## ncx-2 Calx-beta domain-containing protein in Caenorhabditis elegans

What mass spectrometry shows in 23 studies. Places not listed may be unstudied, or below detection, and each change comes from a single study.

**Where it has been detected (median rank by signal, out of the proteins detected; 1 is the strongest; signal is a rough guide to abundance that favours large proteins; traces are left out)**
- young adult; rank 710 of 4900 (3 studies, 680 to 3300)
- whole animal; rank 1300 of 5000 (3 studies, 1100 to 2800)
- L4 larva; rank 960 of 1700 (1 study)
- whole body; rank 1900 of 5100 (4 studies, 1200 to 2000)
- larva; rank 1500 of 3300 (1 study)
- whole organism; rank 2100 of 4100 (6 studies, 1200 to 2800)
- dauer larva; rank 2100 of 3100 (1 study)

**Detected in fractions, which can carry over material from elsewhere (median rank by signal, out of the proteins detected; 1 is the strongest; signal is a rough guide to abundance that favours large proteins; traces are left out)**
- whole animal, polysomes; rank 500 of 2900 (1 study)
- whole animal, insoluble fraction; rank 1100 of 3900 (1 study)

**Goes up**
- adult day 10 vs adult day 5 [single whole adult Caenorhabditis elegans worms]: 1.5× (n=10)
- 200 µg/mL silica nanoparticles vs water mock control [whole 4-day-old adult Caenorhabditis elegans EG1285 unc-47p::GFP GABAergic reporter worms]: 1.6× (n=6)

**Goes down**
- day 6 vs day 0, wild type [insoluble protein aggregates from Caenorhabditis elegans]: 2.6× (n=3)
- added Sip1 vs no added chaperone [insoluble fraction of lysate from non-synchronized hsp-17 deletion Caenorhabditis elegans heated at 37 °C]: 3.2× (n=4)

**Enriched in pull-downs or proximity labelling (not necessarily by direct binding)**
- SUTU-7::TurboID pull-down vs rab-3 promoter TurboID control pull-down [streptavidin pull-downs from whole-worm lysates of Caenorhabditis elegans]: 36× (n=3)
- SUTU-7::TurboID pull-down in maco-1 mutant vs SEC-61.B TurboID control [streptavidin pull-downs of biotinylated proteins from whole L4/young adult Caenorhabditis elegans MP3 strain]: 2.3× (n=3)